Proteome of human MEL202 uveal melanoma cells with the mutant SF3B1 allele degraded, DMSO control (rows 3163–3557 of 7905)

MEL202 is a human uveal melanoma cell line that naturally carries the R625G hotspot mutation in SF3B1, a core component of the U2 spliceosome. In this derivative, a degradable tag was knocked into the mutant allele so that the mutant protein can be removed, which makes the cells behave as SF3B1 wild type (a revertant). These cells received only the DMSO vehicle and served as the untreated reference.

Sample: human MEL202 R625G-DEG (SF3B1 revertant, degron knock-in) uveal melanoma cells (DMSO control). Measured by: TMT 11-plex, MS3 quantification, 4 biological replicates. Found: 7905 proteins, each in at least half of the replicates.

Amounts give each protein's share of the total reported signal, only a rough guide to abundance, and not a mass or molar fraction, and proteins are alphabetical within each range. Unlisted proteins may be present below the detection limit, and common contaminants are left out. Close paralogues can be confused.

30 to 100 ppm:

A0A0B4J2A0 Sedoheptulokinase
AAAS
ABCB8
ABCC2
ABCC5
ABHD14B
ACAD10
ADK
ADPRS
AGFG1
AIDA
AIMP2
ANKRD13A
ANKRD28
APIP
APOBEC3B
APTX
ARGLU1
ARHGEF12
ARHGEF40
ARL6
ARL6IP5
ARMC1
ARMT1
ATAD5
ATG13
ATP1B1
ATP5F1D
ATP5MG
ATP6V1G1
AVEN
AVL9
BCAP29
BCHE
BET1
BLVRB
BPNT2
BRIP1
BTF3L4
C17orf75
C19orf53
C8orf82
CACTIN
CAMK4
CASK
CC2D1A
CCDC137
CCDC90B
CCNH
CDC40
CDC42EP4
CDK7
CDKAL1
CHKA
CHM
CISD1
CMBL
CNOT4
CNOT9
COG1
COG6
COPS7B
COPS8
COX5A
CSNK2B
CSPP1
CTBP2
CTH
CWC15
CYBC1
CYP2U1
CZIB
DAB2IP
DCTD
DCUN1D1
DDAH1
DDX59
DECR2
DHFR
DIABLO
DICER1
DNAJB12
DNPEP
DNPH1
DPCD
DPYSL3
ECD
EDRF1
EEFSEC
EGLN1
EIF2B2
EIF2B5
EIF4EBP1
EIF4ENIF1
ELP3
EMC7
EML2
ENY2
ETNK1
EXOC6B
EXOSC4
EXOSC5
FAHD2A
FAM114A1
FAM136A
FAM162A
FASTKD1
FN3K
FNDC3B
FTH1
GAB1
GALE
GATAD2B
GCLM
GEMIN2
GEMIN6
GFM2
GGPS1
GID8
GNA11
GNAI1
GNB1
GRPEL2
GTF2H4
GTPBP2
HAGH
HCCS
HDAC6
HEATR5A
HEATR5B
HEBP1
HMOX1
HPS3
HSPBP1
IKBKG
IMPACT
INTS11
IRF2BP1
IRF4
ISCU
ITCH
ITPRID2
JPH1
KAT6A
KIAA1143
KIF1B
KIF2C
KMT2D
KPNA4
LIMS1
LPCAT1
LPP
LRCH1
LRCH4
LRRC14
LRRC58
LRSAM1
LSM14B
LUC7L
LYPLAL1
LZIC
MAD2L1
MAGT1
MAP2K1
MAP2K3
MAP4K3
MAPK14
MAPK3
MAPKAPK3
MARS2
MBNL1
MCRIP1
MCRS1
MCU
MED15
MED6
METTL1
METTL9
MICALL1
MLYCD
MMTAG2
MNAT1
MOB4
MRPL14
MRPS10
MRPS18B
MRPS26
MRPS31
MRPS33
MRPS34
MSMO1
MT-CO2
MTCH1
MTG1
MTMR12
MTO1
MVP
MYEF2
N4BP1
NAPRT
NCALD
NCAPH2
NDE1
NDUFA2
NDUFS7
NEDD4L
NEIL2
NFKB2
NFRKB
NHP2
NIF3L1
NPEPL1
NSRP1
NTMT1
NUDT9
NUP58
OCRL
OGDHL
ORC2
ORC3
OSBPL3
OSGEPL1
PAFAH1B3
PALMD
PALS1
PANK2
PC
PDCD10
PEA15
PELO
PEX5
PHF6
PIGA
PIGG
PIK3R1
PIN1
PKD2
PKN1
PLEKHG4
PLXNA1
PLXNB1
PNISR
PNKP
POGK
POGLUT2
POLB
POLD2
POLR1D
POLR1F
PPIE
PPP2R1B
PRCC
PRR14L
PTMS
PTPN14
PYM1
QSER1
QTRT1
RAB27A
RABGGTB
RACGAP1
RALGPS2
RASA1
RASA2
RBM3
RERE
RFLNB
RHOG
RICTOR
RING1
RIOX2
RNASEH2A
RNF2
ROBO1
RPL29
RPS26
RPS28
RPS5
RPS6KB1
RRP36
SAP130
SCAF4
SCAF8
SCAPER
SDE2
SEC14L1
SEH1L
SERF2
SGCD
SH3GLB1
SHC1
SIPA1
SIRPA
SIRT2
SLBP
SLC12A4
SLC25A15
SLC25A40
SLC27A1
SLC45A2
SLC5A6
SLC6A15
SMAD2
SMAD4
SMYD3
SNAPIN
SNTB2
SPATS2
SPG21
SPRY4
SQSTM1
SRGAP1
SSU72
ST7
STAMBP
STK11IP
STK38L
STON1
STX12
STXBP4
SUMF2
SYNE3
SYNJ2BP
TACO1
TADA3
TAF1
TAF7
TAF9
TBC1D13
TCEAL4
TCF20
TERF2
TERF2IP
TFAP2A
THEM6
THOC3
TKFC
TMEM126A
TMEM30A
TOE1
TOR1B
TRA2A
TRAF2
TRAK2
TRAPPC11
TRAPPC12
TRIM32
TRMU
TRUB2
TSC2
TTC27
TUBA4A
TWNK
TXNDC12
TYMS
TYR
UBE2C
UBE2J1
UBE2V2
UBE2Z
UBXN1
UCK2
UEVLD
UNK
UQCC1
URGCP
URI1
UROD
USP32
USP4
UTP23
VIPAS39
VPS13D
VPS25
VPS37A
VPS4A
WDR18
WDR33
WDR48
WDR70
WDR81
WNK2
WTAP
XPO6
YARS2
YES1
ZBTB38
ZFC3H1
ZMPSTE24
ZNF280C
ZNF384
ZNF462
ZNF512B
ZNF622
ZRANB2